# Os01g0267200 protein (Os01g0267200) in Oryza sativa [A0A8J8YS49]

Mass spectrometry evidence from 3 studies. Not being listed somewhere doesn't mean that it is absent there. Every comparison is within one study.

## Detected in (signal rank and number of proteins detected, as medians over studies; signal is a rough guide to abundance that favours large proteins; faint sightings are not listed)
- seed; #530 of 6000 (1 study)
- leaf; #710 of 7700 (2 studies, 360 to 1100)
- seedling; #980 of 4200 (1 study)